**Uncharacterized protein (5570907) in Aedes aegypti**

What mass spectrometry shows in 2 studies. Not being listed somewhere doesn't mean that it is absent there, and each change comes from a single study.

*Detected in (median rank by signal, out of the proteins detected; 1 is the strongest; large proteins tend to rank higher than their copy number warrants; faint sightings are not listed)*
testis (Aedes aegypti with Wolbachia pipientis); rank 600 of 2400 (1 study)
Aag-2 cells; rank 940 of 1400 (1 study)

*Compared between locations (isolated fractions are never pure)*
Aedes aegypti; early embryo vs testis: quantified only in testis (n=3)